fatty acid binding protein 7, brain (FABP7), Sus scrofa

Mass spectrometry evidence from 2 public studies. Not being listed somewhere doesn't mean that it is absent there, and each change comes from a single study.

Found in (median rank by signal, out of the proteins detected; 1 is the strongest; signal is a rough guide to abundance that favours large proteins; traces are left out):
• cerebral cortex	rank 54 of 4600 (1 study)
• caudate nucleus	rank 140 of 5100 (1 study)
• left atrium	rank 700 of 5200 (1 study)
• cerebrospinal fluid	rank 280 of 740 (1 study)
• right atrium	rank 1100 of 5200 (1 study)
• right ventricle	rank 2300 of 5000 (1 study)
• left ventricle	rank 2400 of 5000 (1 study)

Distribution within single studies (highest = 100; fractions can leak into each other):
• left atrium 100, right atrium 43, right ventricle 9, left ventricle 7

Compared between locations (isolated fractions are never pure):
• left atrium vs left ventricle, in heart tissue biopsies of pigs: 12-fold higher (n=3)
• right atrium vs right ventricle, in heart tissue biopsies of pigs: 4.4-fold higher (n=3)